# Alpha-parvin (Parva), Mus musculus [Q9EPC1] (entries 1 to 157 of 314)

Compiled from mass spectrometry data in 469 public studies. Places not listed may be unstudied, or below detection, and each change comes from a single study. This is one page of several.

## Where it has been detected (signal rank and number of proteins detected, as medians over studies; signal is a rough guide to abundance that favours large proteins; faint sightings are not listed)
• mesangial cells  rank 65 of 3500 (1 study)
• peripheral nerve  rank 160 of 2900 (1 study)
• kidney glomerulus  rank 300 of 8800 (1 study)
• superior mesenteric artery  rank 180 of 2400 (1 study)
• thoracic aorta  rank 250 of 4400 (2 studies, 200 to 300)
• small mesenteric artery  rank 140 of 1100 (1 study)
• aortic root  rank 240 of 2400 (1 study)
• granulosa cells  rank 290 of 3200 (1 study)
• glomeruli  rank 520 of 9700 (1 study)
• glomerular endothelial cells  rank 350 of 4000 (1 study)
• glomerulus  rank 360 of 4200 (5 studies, 220 to 650)
• aorta  rank 320 of 2800 (6 studies, 240 to 550)
• lung  rank 440 of 5000 (21 studies, middle half 300 to 580)
• hippocampal slice culture  rank 270 of 1800 (1 study)
• aortic arch  rank 300 of 1900 (2 studies, 270 to 340)
• lung fibroblasts  rank 670 of 7100 (1 study)
• subcutaneous adipose tissue  rank 640 of 6200 (2 studies, 540 to 750)
• middle cerebral artery  rank 270 of 1100 (1 study)
• liver sinusoidal endothelial cells  rank 680 of 6500 (1 study)
• abscess interface (Mus musculus with Staphylococcus aureus)  rank 440 of 2200 (1 study)
• cortical astrocytes  rank 760 of 6500 (1 study)
• visceral adipose tissue  rank 750 of 6300 (2 studies, 570 to 940)
• distal colon  rank 740 of 6000 (1 study)
• colon  rank 550 of 3300 (12 studies, middle half 520 to 710)
• forebrain  rank 830 of 7600 (1 study)
• stomach  rank 850 of 7700 (3 studies, 620 to 1100)
• tenocytes  rank 780 of 6200 (1 study)
• sciatic nerve  rank 730 of 5500 (6 studies, 170 to 1400)
• liver endothelial cells  rank 640 of 4100 (1 study)
• kidney cortex  rank 430 of 1800 (1 study)
• calvarial osteoblasts  rank 720 of 4800 (1 study)
• circle of Willis  rank 660 of 4000 (1 study)
• alveolar type 2 cells  rank 640 of 3700 (1 study)
• prostate  rank 600 of 3100 (2 studies, 590 to 620)
• cecum  rank 720 of 4200 (1 study)
• large intestine  rank 960 of 7300 (1 study)
• pericytes  rank 820 of 5000 (1 study)
• adipose tissue  rank 950 of 6500 (1 study)
• epididymal white adipose tissue  rank 820 of 4800 (5 studies, 740 to 1200)
• proximal colon  rank 920 of 5900 (1 study)
• intestinal smooth muscle  rank 370 of 960 (1 study)
• kidney abscess (Mus musculus with Staphylococcus aureus)  rank 560 of 2100 (1 study)
• seminal vesicle  rank 290 of 560 (1 study)
• mammary xenograft tumor (Homo sapiens with Mus musculus)  rank 1100 of 8100 (1 study)
• dorsal root ganglion  rank 1100 of 7900 (3 studies, 1000 to 1200)
• bEnd.3 cells  rank 950 of 5300 (2 studies, 840 to 1100)
• ear dermis  rank 600 of 2000 (1 study)
• hepatoma cells  rank 1300 of 8600 (1 study)
• gonadal white adipocytes  rank 1200 of 7600 (1 study)
• skin fibroblasts  rank 1100 of 5400 (1 study)
• quadriceps muscle  rank 800 of 3100 (1 study)
• kidney (Mus musculus with Mouse kidney parvovirus)  rank 670 of 2100 (1 study)
• back skin dermis  rank 650 of 1900 (1 study)
• renal proximal tubule cells  rank 680 of 2000 (1 study)
• nucleus pulposus  rank 990 of 4300 (1 study)
• colon (Mus musculus with Citrobacter rodentium)  rank 1000 of 4700 (1 study)
• primary myoblasts  rank 1200 of 6000 (1 study)
• lung tumor  rank 1100 of 5000 (2 studies, 270 to 1900)
• submandibular gland  rank 960 of 3900 (1 study)
• muscle stem cells  rank 1200 of 5900 (2 studies, 460 to 1900)
• gastric epithelial cells  rank 1100 of 4400 (1 study)
• kidney  rank 1200 of 5100 (27 studies, middle half 1000 to 1500)
• ovary  rank 1300 of 6900 (2 studies, 1100 to 1600)
• C2C12 cells  rank 1300 of 6100 (2 studies, 1100 to 1400)
• lymph node fibroblastic reticular cells  rank 860 of 2800 (1 study)
• embryonic fibroblasts  rank 1100 of 4800 (26 studies, middle half 880 to 1400)
• CLU177 cells  rank 1100 of 4100 (1 study)
• colon epithelium (Mus musculus with Citrobacter rodentium)  rank 1400 of 6300 (1 study)
• kidney tubules  rank 1400 of 6100 (2 studies, 1200 to 1500)
• iKras PDAC cells  rank 1300 of 5100 (1 study)
• subcutaneous white adipose tissue  rank 1400 of 6100 (3 studies, 1100 to 1400)
• gonadal adipose tissue  rank 1400 of 6400 (1 study)
• ileum (Mus musculus with Schistosoma mansoni)  rank 600 of 1100 (1 study)
• lung adenocarcinoma cells  rank 1400 of 5500 (1 study)
• brain endothelial cells  rank 1200 of 4300 (5 studies, 1100 to 1400)
• ileum  rank 740 of 1600 (3 studies, 300 to 1000)
• MPC3 cells  rank 940 of 2500 (1 study)
• orthotopic ovarian tumor  rank 570 of 930 (1 study)
• sublingual gland  rank 1200 of 3900 (1 study)
• tendon  rank 1000 of 3000 (2 studies)
• brown adipose tissue  rank 1200 of 3800 (12 studies, middle half 920 to 1400)
• intestine  rank 1700 of 7600 (3 studies, 970 to 2900)
• AML12 cells  rank 1300 of 4100 (3 studies, 950 to 1500)
• fibroblasts  rank 1600 of 6400 (2 studies, 700 to 2500)
• small intestine  rank 1600 of 6000 (2 studies, 1400 to 1800)
• astrocytes  rank 1700 of 6800 (2 studies, 1300 to 2000)
• heart left ventricle  rank 1300 of 4200 (5 studies, 410 to 2000)
• mammary tumor cells  rank 1100 of 2800 (2 studies, 1000 to 1100)
• paw skin  rank 1700 of 6900 (2 studies, 1400 to 2000)
• pancreatic cancer cells  rank 1700 of 7100 (1 study)
• TtT/GF cells  rank 920 of 2000 (1 study)
• spleen  rank 1800 of 7000 (10 studies, middle half 1200 to 2000)
• spinal cord neural stem cells  rank 1600 of 5400 (1 study)
• NIH-3T3 cells  rank 1600 of 5300 (6 studies, 1000 to 2400)
• reprogrammed hepatocytes  rank 1400 of 3800 (1 study)
• cardiac outflow tract  rank 1800 of 6200 (1 study)
• Hepa 1-6 cells  rank 1800 of 6100 (2 studies, 1500 to 2100)
• right atrium  rank 1700 of 5500 (2 studies, 1700 to 1800)
• NCU10K cells  rank 1400 of 3600 (1 study)
• pancreas  rank 2000 of 7000 (3 studies, 1800 to 2000)
• heart  rank 1600 of 4300 (26 studies, middle half 1000 to 1900)
• forepaw  rank 1400 of 3500 (1 study)
• neocortex  rank 1700 of 5100 (1 study)
• LM3 cells  rank 1800 of 5800 (1 study)
• skin  rank 1300 of 2700 (3 studies, 950 to 1800)
• blood myeloid cells  rank 1900 of 6000 (1 study)
• C2C12 myoblasts  rank 1000 of 1700 (1 study)
• pancreatic cancer organoids  rank 1800 of 5100 (1 study)
• liver  rank 1800 of 5100 (74 studies, middle half 1500 to 2200)
• Pfa1 embryonic fibroblasts  rank 1300 of 2800 (1 study)
• left atrium  rank 1800 of 5300 (2 studies, 1800 to 1900)
• tail tendon  rank 1200 of 2300 (1 study)
• hippocampal neurons  rank 2200 of 7300 (2 studies, 300 to 4100)
• small cell lung cancer cells  rank 2000 of 5700 (1 study)
• cardiomyocytes  rank 1600 of 3900 (2 studies, 770 to 2500)
• posterior presomitic mesoderm  rank 2200 of 7400 (1 study)
• anterior presomitic mesoderm  rank 2300 of 7500 (1 study)
• podocytes  rank 1900 of 5500 (2 studies, 95 to 3800)
• GT1-7 cells  rank 1600 of 3700 (1 study)
• diaphragm  rank 2100 of 6100 (1 study)
• lens  rank 1500 of 3100 (2 studies, 1300 to 1600)
• colon epithelial cells  rank 1800 of 4700 (5 studies, 1000 to 2300)
• muscle  rank 1600 of 3500 (1 study)
• somites  rank 2300 of 7500 (1 study)
• lung neutrophils  rank 1700 of 3800 (1 study)
• cecal submucosal edema  rank 1200 of 2100 (1 study)
• embryo head  rank 2300 of 7400 (1 study)
• jejunum  rank 2000 of 5400 (3 studies, 1300 to 2900)
• MEF cells  rank 2000 of 5100 (1 study)
• flexor digitorum brevis muscle  rank 1100 of 1700 (1 study)
• back skin  rank 1700 of 3600 (1 study)
• spinal cord stem cell cultures  rank 1900 of 4900 (1 study)
• pancreatic epithelial cells  rank 2100 of 5400 (1 study)
• lens fiber cells  rank 1400 of 2300 (1 study)
• primary hepatocytes  rank 2100 of 4900 (2 studies, 2000 to 2200)
• pancreatic islets  rank 2500 of 7200 (4 studies, 1900 to 3900)
• B16 cells  rank 2200 of 5600 (1 study)
• soleus muscle  rank 2100 of 4800 (5 studies, 1600 to 2600)
• muscle-tendon junction  rank 1800 of 3400 (1 study)
• B16-F10 cells  rank 2600 of 7400 (1 study)
• neural stem cells  rank 1900 of 4000 (3 studies, 1800 to 2100)
• muscle satellite cells  rank 1600 of 2700 (1 study)
• kidney medullary cells  rank 2000 of 4200 (1 study)
• right ventricle  rank 2200 of 4900 (3 studies, 1800 to 2300)
• 3T3-L1 adipocytes  rank 1700 of 3000 (1 study)
• intestinal epithelial cells  rank 2600 of 7300 (1 study)
• cortical cultures  rank 2100 of 4200 (1 study)
• pulmonary artery smooth muscle cells  rank 1500 of 2200 (1 study)
• skeletal muscle  rank 2000 of 3700 (10 studies, middle half 1800 to 2100)
• cortex  rank 2600 of 6700 (1 study)
• heart infarct border zone  rank 1800 of 2900 (1 study)
• left ventricle  rank 2300 of 4900 (4 studies, 1700 to 2900)
• hepatocytes  rank 2700 of 6600 (3 studies, 2200 to 2900)
• LLC cells  rank 2500 of 5500 (1 study)
• Neuro-2a cells  rank 2800 of 7200 (2 studies, 2600 to 3100)
• mIMCD-3 cells  rank 2400 of 5100 (2 studies, 2300 to 2600)
• NSC-34 cells  rank 2800 of 6300 (1 study)